**nadE (NH(3)-dependent NAD(+) synthetase), Pseudomonas aeruginosa**

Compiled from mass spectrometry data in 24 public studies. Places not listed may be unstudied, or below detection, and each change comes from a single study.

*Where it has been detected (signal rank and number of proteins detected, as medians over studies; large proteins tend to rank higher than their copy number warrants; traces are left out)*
cultured cells [rank 480 of 2600 (20 studies, middle half 370 to 640)]
intracellular in epithelial cells (Pseudomonas aeruginosa with Homo sapiens) [rank 620 of 4200 (1 study)]
cultured cells (Pseudomonas aeruginosa with Pseudomonas phage phiKZ) [rank 560 of 3000 (2 studies, 500 to 620)]
cultured cells (Pseudomonas aeruginosa with Pseudomonas phage WCHPA-P1) [rank 630 of 3400 (1 study)]
pellicle biofilm [rank 580 of 1800 (1 study)]

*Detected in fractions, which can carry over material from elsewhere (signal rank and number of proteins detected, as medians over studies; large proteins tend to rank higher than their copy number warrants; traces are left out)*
cultured cells, soluble fraction [rank 230 of 2200 (1 study)]
cultured cells, membranes [rank 340 of 3600 (1 study)]

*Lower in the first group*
nutrient-replete growth vs 48 h nitrogen starvation — Pseudomonas aeruginosa UCBPP-PA14 cells in MOPS minimal medium — 1.5-fold (n=4)